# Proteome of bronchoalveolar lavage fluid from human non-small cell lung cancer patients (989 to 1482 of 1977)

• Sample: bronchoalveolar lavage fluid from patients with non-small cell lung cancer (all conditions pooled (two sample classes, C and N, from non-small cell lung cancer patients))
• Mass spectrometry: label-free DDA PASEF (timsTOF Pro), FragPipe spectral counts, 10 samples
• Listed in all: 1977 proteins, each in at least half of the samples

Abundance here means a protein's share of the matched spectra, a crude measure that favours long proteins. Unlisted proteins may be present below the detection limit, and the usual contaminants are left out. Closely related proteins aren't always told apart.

| rank | gene | amount (ppm) | seen in |
| --- | --- | --- | --- |
| 989 | NT5E | 93 | 6/10 |
| 990 | AKAP13 | 93 | 9/10 |
| 991 | NAXE | 92 | 7/10 |
| 992 | SRP9 | 92 | 10/10 |
| 993 | CD38 | 92 | 9/10 |
| 994 | FUS | 92 | 8/10 |
| 995 | PPP6R1 | 92 | 8/10 |
| 996 | TMEM67 | 92 | 7/10 |
| 997 | GSTM2 | 92 | 8/10 |
| 998 | SUMO3 | 92 | 10/10 |
| 999 | IDS | 91 | 7/10 |
| 1000 | HSP90B1 | 91 | 8/10 |
| 1001 | FKBP2 | 91 | 8/10 |
| 1002 | SH3KBP1 | 90 | 7/10 |
| 1003 | PTPRG | 90 | 7/10 |
| 1004 | YWHAH | 90 | 9/10 |
| 1005 | COL1A2 | 90 | 8/10 |
| 1006 | QNG1 | 90 | 7/10 |
| 1007 | RPS25 | 89 | 9/10 |
| 1008 | LY75 | 89 | 8/10 |
| 1009 | PTBP1 | 89 | 9/10 |
| 1010 | EGFR | 89 | 10/10 |
| 1011 | IGKV2-30 | 88 | 7/10 |
| 1012 | MBP | 88 | 9/10 |
| 1013 | RPL17 | 88 | 9/10 |
| 1014 | AXL | 88 | 9/10 |
| 1015 | RPLP0 | 88 | 10/10 |
| 1016 | PSMB4 | 88 | 6/10 |
| 1017 | VPS35 | 88 | 7/10 |
| 1018 | UBE2V1 | 88 | 9/10 |
| 1019 | APOC3 | 88 | 9/10 |
| 1020 | RPSA | 87 | 7/10 |
| 1021 | SFPQ | 87 | 7/10 |
| 1022 | MANSC1 | 87 | 9/10 |
| 1023 | CYB5A | 87 | 10/10 |
| 1024 | GANAB | 87 | 6/10 |
| 1025 | WDR44 | 86 | 9/10 |
| 1026 | LZTFL1 | 86 | 9/10 |
| 1027 | BLMH | 86 | 8/10 |
| 1028 | DYNC1H1 | 85 | 9/10 |
| 1029 | VNN2 | 85 | 7/10 |
| 1030 | SZRD1 | 85 | 9/10 |
| 1031 | IGHV3-49 | 85 | 9/10 |
| 1032 | AGA | 85 | 7/10 |
| 1033 | ANP32B | 85 | 5/10 |
| 1034 | YWHAG | 85 | 9/10 |
| 1035 | CD46 | 85 | 10/10 |
| 1036 | RPL10A | 85 | 10/10 |
| 1037 | DDX39B | 84 | 9/10 |
| 1038 | INPP5D | 84 | 6/10 |
| 1039 | CD99 | 84 | 7/10 |
| 1040 | CPD | 83 | 8/10 |
| 1041 | ACYP2 | 83 | 9/10 |
| 1042 | NECTIN4 | 83 | 10/10 |
| 1043 | CGREF1 | 83 | 10/10 |
| 1044 | BAIAP2L1 | 83 | 10/10 |
| 1045 | SYTL1 | 83 | 9/10 |
| 1046 | CLINT1 | 83 | 9/10 |
| 1047 | STK24 | 82 | 9/10 |
| 1048 | MYCBP | 82 | 10/10 |
| 1049 | DNER | 82 | 9/10 |
| 1050 | SVIL | 82 | 8/10 |
| 1051 | CCT8 | 82 | 10/10 |
| 1052 | RAB2A | 82 | 9/10 |
| 1053 | PLTP | 82 | 8/10 |
| 1054 | LAMC1 | 81 | 6/10 |
| 1055 | ARFIP1 | 81 | 9/10 |
| 1056 | CEACAM1 | 81 | 7/10 |
| 1057 | APRT | 81 | 8/10 |
| 1058 | KRT7 | 81 | 9/10 |
| 1059 | CACYBP | 81 | 8/10 |
| 1060 | STC1 | 81 | 9/10 |
| 1061 | NASP | 80 | 9/10 |
| 1062 | RPL19 | 80 | 10/10 |
| 1063 | PPP2R1A | 80 | 8/10 |
| 1064 | H2AC4 | 80 | 9/10 |
| 1065 | COL5A1 | 80 | 8/10 |
| 1066 | RPL26L1 | 80 | 7/10 |
| 1067 | EPB41L1 | 80 | 9/10 |
| 1068 | SH3BGRL2 | 80 | 10/10 |
| 1069 | ADD1 | 80 | 8/10 |
| 1070 | XRCC6 | 80 | 6/10 |
| 1071 | PPP1R18 | 80 | 8/10 |
| 1072 | SELENOP | 79 | 8/10 |
| 1073 | TPPP | 79 | 8/10 |
| 1074 | HGFAC | 79 | 6/10 |
| 1075 | MYG1 | 79 | 8/10 |
| 1076 | ARPP19 | 79 | 9/10 |
| 1077 | ADGRG6 | 78 | 8/10 |
| 1078 | PLXND1 | 78 | 8/10 |
| 1079 | B4GALT1 | 78 | 9/10 |
| 1080 | VCAN | 78 | 8/10 |
| 1081 | KHSRP | 78 | 8/10 |
| 1082 | PAFAH1B1 | 78 | 7/10 |
| 1083 | EEF1D | 78 | 8/10 |
| 1084 | NAGLU | 78 | 7/10 |
| 1085 | PTPRF | 77 | 9/10 |
| 1086 | FAU | 77 | 7/10 |
| 1087 | FMOD | 77 | 8/10 |
| 1088 | IGLV3-27 | 77 | 9/10 |
| 1089 | IGF1 | 77 | 7/10 |
| 1090 | NARS1 | 77 | 8/10 |
| 1091 | SEC16A | 77 | 9/10 |
| 1092 | KTN1 | 77 | 9/10 |
| 1093 | DEK | 76 | 7/10 |
| 1094 | RPS27AP5 | 76 | 10/10 |
| 1095 | APBB1IP | 76 | 8/10 |
| 1096 | ADA2 | 76 | 8/10 |
| 1097 | PRDX4 | 76 | 9/10 |
| 1098 | SLK | 76 | 7/10 |
| 1099 | GMDS | 76 | 6/10 |
| 1100 | LMO7 | 76 | 7/10 |
| 1101 | EPS15 | 76 | 7/10 |
| 1102 | RACK1 | 75 | 9/10 |
| 1103 | PFDN6 | 75 | 10/10 |
| 1104 | TUBB | 75 | 8/10 |
| 1105 | NEBL | 75 | 8/10 |
| 1106 | RPL29 | 74 | 8/10 |
| 1107 | DENR | 74 | 8/10 |
| 1108 | EEF1B2 | 74 | 8/10 |
| 1109 | RPL27 | 74 | 7/10 |
| 1110 | C4A | 74 | 6/10 |
| 1111 | HP1BP3 | 74 | 8/10 |
| 1112 | CPNE1 | 74 | 8/10 |
| 1113 | IGKV1-6 | 74 | 9/10 |
| 1114 | PTGR2 | 74 | 7/10 |
| 1115 | SORL1 | 73 | 8/10 |
| 1116 | CRELD1 | 73 | 8/10 |
| 1117 | ELOB | 73 | 8/10 |
| 1118 | CNTN1 | 73 | 6/10 |
| 1119 | ENPP2 | 73 | 5/10 |
| 1120 | NCF1B | 73 | 8/10 |
| 1121 | BLVRA | 73 | 7/10 |
| 1122 | PDCD6 | 73 | 8/10 |
| 1123 | HARS1 | 73 | 8/10 |
| 1124 | PRKCSH | 73 | 8/10 |
| 1125 | HAGH | 73 | 6/10 |
| 1126 | ADIRF | 73 | 9/10 |
| 1127 | RPL23A | 73 | 9/10 |
| 1128 | NMT1 | 73 | 6/10 |
| 1129 | VPS4B | 73 | 8/10 |
| 1130 | MAN1A1 | 73 | 9/10 |
| 1131 | VSIG2 | 72 | 8/10 |
| 1132 | FAM120A | 72 | 9/10 |
| 1133 | IGKV1D-13 | 72 | 9/10 |
| 1134 | ABHD14B | 72 | 8/10 |
| 1135 | TNFRSF21 | 72 | 8/10 |
| 1136 | RPLP1 | 72 | 9/10 |
| 1137 | EHD4 | 72 | 7/10 |
| 1138 | HLA-DRA | 72 | 10/10 |
| 1139 | ARF3 | 71 | 9/10 |
| 1140 | XRCC5 | 71 | 6/10 |
| 1141 | HK3 | 71 | 5/10 |
| 1142 | EIF3A | 71 | 7/10 |
| 1143 | CYBB | 71 | 8/10 |
| 1144 | DSG3 | 71 | 7/10 |
| 1145 | MTDH | 71 | 7/10 |
| 1146 | CLIP1 | 70 | 7/10 |
| 1147 | RPL35 | 70 | 8/10 |
| 1148 | POLR2M | 70 | 8/10 |
| 1149 | SEPHS1 | 70 | 8/10 |
| 1150 | RPS28 | 70 | 9/10 |
| 1151 | EML4 | 70 | 8/10 |
| 1152 | PAICS | 70 | 7/10 |
| 1153 | RPS17 | 70 | 6/10 |
| 1154 | RPL12 | 69 | 7/10 |
| 1155 | HNMT | 69 | 8/10 |
| 1156 | DLD | 69 | 7/10 |
| 1157 | SCRN2 | 69 | 7/10 |
| 1158 | CEACAM8 | 69 | 6/10 |
| 1159 | PSMB2 | 69 | 9/10 |
| 1160 | EPS8L1 | 68 | 9/10 |
| 1161 | SNRPD1 | 68 | 9/10 |
| 1162 | MCAM | 68 | 6/10 |
| 1163 | RPS5 | 68 | 8/10 |
| 1164 | RPL23 | 68 | 7/10 |
| 1165 | GLUL | 68 | 5/10 |
| 1166 | PPT1 | 68 | 9/10 |
| 1167 | RPS21 | 68 | 9/10 |
| 1168 | MUC13 | 67 | 6/10 |
| 1169 | RAB11B | 67 | 8/10 |
| 1170 | CHI3L2 | 67 | 8/10 |
| 1171 | PSMB10 | 67 | 6/10 |
| 1172 | DFFA | 67 | 10/10 |
| 1173 | ST14 | 67 | 8/10 |
| 1174 | NEGR1 | 67 | 6/10 |
| 1175 | CPN1 | 67 | 6/10 |
| 1176 | PSMD3 | 67 | 8/10 |
| 1177 | PPA2 | 67 | 9/10 |
| 1178 | PTPN6 | 67 | 7/10 |
| 1179 | RAD23A | 67 | 7/10 |
| 1180 | RAB5C | 67 | 6/10 |
| 1181 | RPS10 | 66 | 7/10 |
| 1182 | NAPRT | 66 | 6/10 |
| 1183 | AAK1 | 66 | 7/10 |
| 1184 | RARRES1 | 66 | 9/10 |
| 1185 | ERH | 66 | 8/10 |
| 1186 | EVI2B | 66 | 6/10 |
| 1187 | BPGM | 66 | 5/10 |
| 1188 | IGHV1-18 | 66 | 9/10 |
| 1189 | PLA2G15 | 65 | 8/10 |
| 1190 | CHD9NB | 65 | 10/10 |
| 1191 | TATDN1 | 65 | 8/10 |
| 1192 | PI16 | 65 | 8/10 |
| 1193 | TNFRSF1A | 65 | 9/10 |
| 1194 | TREM1 | 65 | 10/10 |
| 1195 | MMP7 | 64 | 6/10 |
| 1196 | PSMB7 | 64 | 7/10 |
| 1197 | SMIM22 | 64 | 6/10 |
| 1198 | VAPB | 64 | 9/10 |
| 1199 | ATP1B1 | 64 | 8/10 |
| 1200 | KLK1 | 64 | 6/10 |
| 1201 | CCT5 | 64 | 9/10 |
| 1202 | PTK7 | 64 | 5/10 |
| 1203 | HTRA1 | 64 | 8/10 |
| 1204 | SF1 | 63 | 10/10 |
| 1205 | BCAP31 | 63 | 7/10 |
| 1206 | HSPA2 | 63 | 6/10 |
| 1207 | AKR1C3 | 63 | 7/10 |
| 1208 | CLN5 | 63 | 8/10 |
| 1209 | A2ML1 | 63 | 5/10 |
| 1210 | SAFB | 63 | 6/10 |
| 1211 | LYPD6B | 63 | 10/10 |
| 1212 | CDKN1B | 63 | 9/10 |
| 1213 | LBR | 63 | 5/10 |
| 1214 | AKR1C2 | 63 | 8/10 |
| 1215 | SNRPB | 63 | 9/10 |
| 1216 | NUDT3 | 63 | 8/10 |
| 1217 | PON1 | 62 | 7/10 |
| 1218 | STX3 | 62 | 10/10 |
| 1219 | CHMP5 | 62 | 7/10 |
| 1220 | MEGF9 | 62 | 8/10 |
| 1221 | USP14 | 62 | 10/10 |
| 1222 | ASL | 62 | 6/10 |
| 1223 | PUDP | 62 | 6/10 |
| 1224 | AFDN | 62 | 9/10 |
| 1225 | MAP1B | 62 | 6/10 |
| 1226 | MYO1C | 62 | 7/10 |
| 1227 | ACO2 | 62 | 5/10 |
| 1228 | MBL2 | 62 | 5/10 |
| 1229 | ALOX15 | 62 | 9/10 |
| 1230 | STMND1 | 62 | 8/10 |
| 1231 | FKBP15 | 62 | 8/10 |
| 1232 | ECH1 | 62 | 7/10 |
| 1233 | COX6B1 | 61 | 10/10 |
| 1234 | NRDC | 61 | 7/10 |
| 1235 | ICAM3 | 61 | 9/10 |
| 1236 | NSF | 61 | 9/10 |
| 1237 | CFHR2 | 61 | 8/10 |
| 1238 | MSRA | 61 | 8/10 |
| 1239 | GNPNAT1 | 61 | 8/10 |
| 1240 | CPE | 61 | 8/10 |
| 1241 | CANX | 61 | 7/10 |
| 1242 | FAM3B | 61 | 7/10 |
| 1243 | BLVRB | 61 | 8/10 |
| 1244 | OTUB1 | 61 | 8/10 |
| 1245 | H2AZ1 | 61 | 7/10 |
| 1246 | SMARCC2 | 60 | 6/10 |
| 1247 | CRELD2 | 60 | 8/10 |
| 1248 | CXCL6 | 60 | 6/10 |
| 1249 | CCT7 | 60 | 8/10 |
| 1250 | MIA3 | 60 | 8/10 |
| 1251 | PPP1R7 | 60 | 8/10 |
| 1252 | YBX3 | 60 | 9/10 |
| 1253 | RPS16 | 59 | 7/10 |
| 1254 | NONO | 59 | 9/10 |
| 1255 | PCMT1 | 59 | 6/10 |
| 1256 | CHORDC1 | 59 | 9/10 |
| 1257 | FOLR2 | 59 | 8/10 |
| 1258 | SORT1 | 59 | 8/10 |
| 1259 | ATP1A1 | 59 | 7/10 |
| 1260 | LPA | 59 | 6/10 |
| 1261 | GNAS | 59 | 7/10 |
| 1262 | MAGED2 | 59 | 7/10 |
| 1263 | PDIA6 | 59 | 7/10 |
| 1264 | ERP44 | 59 | 9/10 |
| 1265 | SERPINA10 | 58 | 8/10 |
| 1266 | CRP | 58 | 5/10 |
| 1267 | APEH | 58 | 5/10 |
| 1268 | IGLV3-19 | 58 | 9/10 |
| 1269 | TUBA4A | 58 | 9/10 |
| 1270 | UBE2D3 | 58 | 7/10 |
| 1271 | EIF4A1 | 58 | 6/10 |
| 1272 | CBX1 | 58 | 7/10 |
| 1273 | HDGFL2 | 58 | 9/10 |
| 1274 | TAF15 | 57 | 7/10 |
| 1275 | PDXK | 57 | 7/10 |
| 1276 | CCT2 | 57 | 9/10 |
| 1277 | DCUN1D1 | 57 | 7/10 |
| 1278 | SRSF1 | 57 | 8/10 |
| 1279 | HLA-DRB1 | 57 | 8/10 |
| 1280 | CRYBG1 | 57 | 9/10 |
| 1281 | PLD3 | 57 | 8/10 |
| 1282 | MISP | 56 | 6/10 |
| 1283 | CNP | 56 | 7/10 |
| 1284 | RSU1 | 56 | 7/10 |
| 1285 | DCTN1 | 56 | 7/10 |
| 1286 | RPL32 | 56 | 8/10 |
| 1287 | MEGF8 | 56 | 5/10 |
| 1288 | TPK1 | 56 | 9/10 |
| 1289 | LMAN2 | 56 | 6/10 |
| 1290 | MRC2 | 56 | 6/10 |
| 1291 | SPR | 56 | 7/10 |
| 1292 | ZC3HAV1 | 55 | 8/10 |
| 1293 | RIDA | 55 | 9/10 |
| 1294 | HNRNPH3 | 55 | 7/10 |
| 1295 | PCBP2 | 55 | 9/10 |
| 1296 | SNCA | 55 | 9/10 |
| 1297 | ADRM1 | 55 | 7/10 |
| 1298 | EPB41 | 55 | 7/10 |
| 1299 | SAA2 | 55 | 6/10 |
| 1300 | GPRC5C | 55 | 9/10 |
| 1301 | SCGB3A2 | 55 | 9/10 |
| 1302 | CPSF6 | 55 | 7/10 |
| 1303 | BTF3 | 54 | 9/10 |
| 1304 | DPY30 | 54 | 9/10 |
| 1305 | BPIFA1 | 54 | 6/10 |
| 1306 | APOF | 54 | 10/10 |
| 1307 | FERMT3 | 54 | 7/10 |
| 1308 | MSR1 | 54 | 6/10 |
| 1309 | NHLRC3 | 54 | 9/10 |
| 1310 | EPRS1 | 54 | 8/10 |
| 1311 | HMGN3 | 54 | 9/10 |
| 1312 | BSG | 54 | 10/10 |
| 1313 | LSM2 | 54 | 7/10 |
| 1314 | RPL4 | 54 | 7/10 |
| 1315 | ANXA8L1 | 54 | 6/10 |
| 1316 | MAP2K1 | 54 | 9/10 |
| 1317 | SRP14 | 54 | 8/10 |
| 1318 | SHBG | 53 | 6/10 |
| 1319 | TOLLIP | 53 | 8/10 |
| 1320 | IGHV3-43D | 53 | 8/10 |
| 1321 | CLTA | 53 | 7/10 |
| 1322 | SERPINI1 | 53 | 9/10 |
| 1323 | VTCN1 | 53 | 9/10 |
| 1324 | RPL7A | 53 | 6/10 |
| 1325 | SPRING1 | 53 | 9/10 |
| 1326 | MMRN1 | 53 | 7/10 |
| 1327 | RPS7 | 53 | 8/10 |
| 1328 | PTPRZ1 | 52 | 8/10 |
| 1329 | FSTL3 | 52 | 7/10 |
| 1330 | H1-2 | 52 | 8/10 |
| 1331 | OSTF1 | 52 | 8/10 |
| 1332 | IGLV3-10 | 52 | 8/10 |
| 1333 | ARHGAP4 | 52 | 7/10 |
| 1334 | CCN3 | 52 | 9/10 |
| 1335 | MPI | 52 | 7/10 |
| 1336 | ARCN1 | 52 | 6/10 |
| 1337 | CBR3 | 52 | 7/10 |
| 1338 | EIF3G | 52 | 9/10 |
| 1339 | PAFAH1B2 | 52 | 9/10 |
| 1340 | USP15 | 52 | 6/10 |
| 1341 | STIM1 | 51 | 8/10 |
| 1342 | APOM | 51 | 8/10 |
| 1343 | RBKS | 51 | 9/10 |
| 1344 | ITGB1 | 51 | 9/10 |
| 1345 | DAZAP1 | 51 | 7/10 |
| 1346 | ABI1 | 51 | 8/10 |
| 1347 | DTD1 | 51 | 9/10 |
| 1348 | TST | 51 | 8/10 |
| 1349 | RPS18 | 51 | 10/10 |
| 1350 | DMKN | 51 | 10/10 |
| 1351 | DYNC1LI1 | 51 | 8/10 |
| 1352 | CD81 | 51 | 8/10 |
| 1353 | SERPINB9 | 51 | 8/10 |
| 1354 | SCP2 | 51 | 10/10 |
| 1355 | RPL8 | 51 | 8/10 |
| 1356 | EIF1 | 51 | 6/10 |
| 1357 | CAPN2 | 51 | 7/10 |
| 1358 | EIF3J | 50 | 10/10 |
| 1359 | PPP6C | 50 | 8/10 |
| 1360 | DIP2B | 50 | 8/10 |
| 1361 | MERTK | 50 | 6/10 |
| 1362 | PIN4 | 50 | 8/10 |
| 1363 | GOT2 | 50 | 6/10 |
| 1364 | UBAP2L | 50 | 5/10 |
| 1365 | TMPRSS2 | 50 | 7/10 |
| 1366 | CHMP1A | 50 | 7/10 |
| 1367 | APP | 50 | 8/10 |
| 1368 | AP1B1 | 50 | 6/10 |
| 1369 | SCUBE2 | 50 | 7/10 |
| 1370 | FBLN2 | 50 | 8/10 |
| 1371 | COPB2 | 49 | 6/10 |
| 1372 | IGKV1-27 | 49 | 8/10 |
| 1373 | ZNF428 | 49 | 7/10 |
| 1374 | H2AX | 49 | 9/10 |
| 1375 | ATP6AP1 | 49 | 7/10 |
| 1376 | GCLC | 49 | 6/10 |
| 1377 | SUGT1 | 48 | 8/10 |
| 1378 | EIF2A | 48 | 8/10 |
| 1379 | PFAS | 48 | 7/10 |
| 1380 | CLCA2 | 48 | 8/10 |
| 1381 | PSMB9 | 48 | 6/10 |
| 1382 | HLA-A | 48 | 8/10 |
| 1383 | TFPI | 48 | 8/10 |
| 1384 | ACAT2 | 48 | 8/10 |
| 1385 | SLC15A2 | 48 | 9/10 |
| 1386 | AP2B1 | 48 | 10/10 |
| 1387 | CRACDL | 48 | 6/10 |
| 1388 | SLC3A2 | 48 | 7/10 |
| 1389 | PLEKHO2 | 48 | 7/10 |
| 1390 | ASRGL1 | 48 | 8/10 |
| 1391 | RAB10 | 48 | 8/10 |
| 1392 | LTBP2 | 47 | 7/10 |
| 1393 | CNTN6 | 47 | 5/10 |
| 1394 | B4GAT1 | 47 | 8/10 |
| 1395 | RPL18 | 47 | 8/10 |
| 1396 | LZIC | 47 | 10/10 |
| 1397 | DLGAP4 | 47 | 8/10 |
| 1398 | DOCK2 | 46 | 7/10 |
| 1399 | PICALM | 46 | 7/10 |
| 1400 | CLC | 46 | 6/10 |
| 1401 | HLA-B | 46 | 9/10 |
| 1402 | SPACA9 | 46 | 7/10 |
| 1403 | MAPK1 | 46 | 6/10 |
| 1404 | MAP1A | 46 | 7/10 |
| 1405 | SRGN | 46 | 5/10 |
| 1406 | MCTS1 | 46 | 9/10 |
| 1407 | IGHV1-46 | 46 | 7/10 |
| 1408 | APOL1 | 46 | 9/10 |
| 1409 | PKIG | 46 | 7/10 |
| 1410 | ALAD | 46 | 8/10 |
| 1411 | RPS2 | 46 | 9/10 |
| 1412 | FLYWCH2 | 46 | 6/10 |
| 1413 | FKBP4 | 45 | 6/10 |
| 1414 | CORO1B | 45 | 7/10 |
| 1415 | IL18 | 45 | 6/10 |
| 1416 | LY6D | 45 | 6/10 |
| 1417 | SRRM1 | 45 | 6/10 |
| 1418 | GMPR2 | 45 | 5/10 |
| 1419 | MYO1F | 45 | 8/10 |
| 1420 | RPL21 | 44 | 8/10 |
| 1421 | CASP3 | 44 | 6/10 |
| 1422 | CCT4 | 44 | 8/10 |
| 1423 | PSMD4 | 44 | 7/10 |
| 1424 | PECAM1 | 44 | 6/10 |
| 1425 | TFG | 44 | 7/10 |
| 1426 | ACTG1 | 43 | 6/10 |
| 1427 | CALU | 43 | 7/10 |
| 1428 | IGKV1-37 | 43 | 8/10 |
| 1429 | OLA1 | 43 | 6/10 |
| 1430 | SERPINB13 | 43 | 7/10 |
| 1431 | EIF1AY | 43 | 7/10 |
| 1432 | UROD | 43 | 6/10 |
| 1433 | TBCB | 43 | 8/10 |
| 1434 | CRNN | 43 | 5/10 |
| 1435 | POTEF | 42 | 9/10 |
| 1436 | NOTCH3 | 42 | 6/10 |
| 1437 | IGKV1-16 | 42 | 7/10 |
| 1438 | CCN1 | 42 | 7/10 |
| 1439 | GALNT2 | 42 | 8/10 |
| 1440 | DOK3 | 42 | 7/10 |
| 1441 | LAMC2 | 42 | 7/10 |
| 1442 | MAN2A1 | 42 | 5/10 |
| 1443 | NME1 | 41 | 9/10 |
| 1444 | ANXA7 | 41 | 8/10 |
| 1445 | NIT1 | 41 | 5/10 |
| 1446 | HNRNPUL2 | 41 | 8/10 |
| 1447 | CHCHD2 | 41 | 8/10 |
| 1448 | ATP5F1B | 41 | 6/10 |
| 1449 | BANF1 | 41 | 8/10 |
| 1450 | SERPINB8 | 41 | 7/10 |
| 1451 | LCP2 | 41 | 7/10 |
| 1452 | SLURP1 | 41 | 10/10 |
| 1453 | SEPTIN7 | 41 | 7/10 |
| 1454 | LYPLA1 | 41 | 8/10 |
| 1455 | TRIR | 41 | 6/10 |
| 1456 | GMIP | 41 | 6/10 |
| 1457 | MYOF | 41 | 5/10 |
| 1458 | LAIR1 | 41 | 7/10 |
| 1459 | LGALS9 | 41 | 7/10 |
| 1460 | RANBP3 | 41 | 10/10 |
| 1461 | PLCB2 | 40 | 6/10 |
| 1462 | BTF3L4 | 40 | 6/10 |
| 1463 | MYO1D | 40 | 7/10 |
| 1464 | GALT | 40 | 5/10 |
| 1465 | RUVBL2 | 40 | 7/10 |
| 1466 | GBP1 | 40 | 5/10 |
| 1467 | RAB27A | 40 | 9/10 |
| 1468 | ENDOD1 | 40 | 8/10 |
| 1469 | LAMP3 | 40 | 6/10 |
| 1470 | CUTC | 39 | 8/10 |
| 1471 | ALDH7A1 | 39 | 7/10 |
| 1472 | NADK | 39 | 6/10 |
| 1473 | SNRPD3 | 39 | 7/10 |
| 1474 | ELAVL1 | 39 | 7/10 |
| 1475 | PPP1CB | 39 | 6/10 |
| 1476 | VAMP8 | 39 | 9/10 |
| 1477 | CD33 | 39 | 8/10 |
| 1478 | KIF5B | 39 | 7/10 |
| 1479 | DDX17 | 39 | 8/10 |
| 1480 | CORO7 | 39 | 8/10 |
| 1481 | PPL | 39 | 7/10 |
| 1482 | HGD | 39 | 6/10 |